VIT_15s0046g03520 Phosphomannomutase in Vitis vinifera [D7UC38]

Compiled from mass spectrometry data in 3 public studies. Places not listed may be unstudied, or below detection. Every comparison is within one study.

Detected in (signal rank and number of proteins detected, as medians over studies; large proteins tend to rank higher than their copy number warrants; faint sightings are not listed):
leaf petiole (Vitis vinifera with Grapevine red blotch virus) [rank 260 of 4000 (1 study)]
leaf petiole [rank 300 of 3900 (1 study)]
berry mesocarp [rank 180 of 1400 (1 study)]
young leaf [rank 650 of 2400 (1 study)]
berry skin (Vitis vinifera with Vitis berlandieri with Vitis riparia) [rank 450 of 1000 (1 study)]
young leaf (Vitis vinifera with Grapevine red blotch virus) [rank 710 of 2400 (1 study)]
berry skin [rank 570 of 1000 (1 study)]
berry skin (Vitis vinifera with Vitis labrusca) [rank 520 of 820 (1 study)]
leaf (Vitis vinifera with Grapevine red blotch virus) [rank 1000 of 3000 (1 study)]
leaf [rank 1100 of 2900 (1 study)]